## Clostridioides difficile CD630_01160, Ferredoxin/flavodoxin oxidoreductase,alpha subunit

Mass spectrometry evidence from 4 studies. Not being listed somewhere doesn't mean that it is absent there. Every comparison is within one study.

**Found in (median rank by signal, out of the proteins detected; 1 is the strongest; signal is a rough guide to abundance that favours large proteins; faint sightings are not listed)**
cultured cells (Clostridioides difficile with Agathobacter rectalis)  #17 of 1700 (1 study)
cultured cells  #56 of 1600 (3 studies, 29 to 120)

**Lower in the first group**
spores vs vegetative cells, in spores of Clostridioides difficile 630 vs vegetative cells of Clostridioides difficile 630 grown in culture: 1.6× (n=3)